## Bos taurus BMP1, Metalloendopeptidase

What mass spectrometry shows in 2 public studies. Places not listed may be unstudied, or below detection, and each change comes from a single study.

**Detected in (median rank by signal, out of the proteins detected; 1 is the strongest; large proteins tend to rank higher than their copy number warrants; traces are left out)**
- milk somatic cells [no. 550 of 1500 (1 study)]

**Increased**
- culture medium of knee articular cartilage explants from 1-2-week-old calves; TNFα/IL-6/sIL-6R cytokines vs untreated: 3.2× (n=3)
- culture medium of knee articular cartilage explants from 1-2-week-old calves; mechanical injury vs uninjured: 2× (n=3)
- culture medium of knee articular cartilage explants from 1-2-week-old calves; injury plus cytokines vs untreated: 8.5× (n=3)

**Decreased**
- culture medium of knee articular cartilage explants from 1-2-week-old calves; dexamethasone vs none, both with cytokines: 2.9× (n=3)
- culture medium of knee articular cartilage explants from 1-2-week-old calves; dexamethasone vs none, both with injury plus cytokines: 2.5× (n=3)